## I79_011090 (Negative elongation factor A), Cricetulus griseus

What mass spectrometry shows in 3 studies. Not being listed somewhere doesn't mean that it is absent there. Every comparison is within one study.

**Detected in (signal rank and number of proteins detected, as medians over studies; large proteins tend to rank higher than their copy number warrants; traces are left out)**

CHO-K1GS cells  no. 2300 of 4700 (1 study)
CHO-K1 cells  no. 2400 of 4400 (3 studies, 1500 to 2600)

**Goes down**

stationary phase (168 h) vs exponential growth phase (96 h) — non-antibody-producing CHO-K1GS cells grown in shake-flask culture — 1.5x (n=4)